# Glutathione S-transferase family protein (PP_0335) in Pseudomonas putida [Q88QZ9]

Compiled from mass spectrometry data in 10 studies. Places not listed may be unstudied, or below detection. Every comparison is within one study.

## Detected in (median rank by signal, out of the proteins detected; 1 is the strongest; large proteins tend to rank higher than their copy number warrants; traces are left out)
* cultured cells  no. 1100 of 2100 (10 studies, middle half 950 to 1200)

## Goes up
* Pseudomonas putida KT2440 cells in early exponential growth; 0.2 mM NaF vs no NaF in crcB deletion: 1.6x (n=3)

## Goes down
* engineered Pseudomonas putida KT2440 strain grown in M9 minimal medium; L-malate added to D-alanine vs D-alanine alone: 2x (n=3)